== Testis expressed 35 (TEX35) in Sus scrofa ==

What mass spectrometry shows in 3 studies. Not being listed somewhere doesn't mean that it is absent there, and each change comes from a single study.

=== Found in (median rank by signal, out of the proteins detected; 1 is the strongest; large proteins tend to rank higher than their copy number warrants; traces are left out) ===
- sperm  #740 of 1800 (1 study)
- sperm  #840 of 1700 (1 study)
- pancreatic ductal organoids  #5000 of 8300 (1 study)